# Uncharacterized protein (LOC100805610), Glycine max [I1NDI0]

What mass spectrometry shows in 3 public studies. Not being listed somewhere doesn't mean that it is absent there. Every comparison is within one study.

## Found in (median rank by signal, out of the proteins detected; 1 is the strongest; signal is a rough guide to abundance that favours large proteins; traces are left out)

radicle | no. 650 of 3100 (1 study)
root | no. 1200 of 5500 (1 study)
leaf | no. 4200 of 7200 (1 study)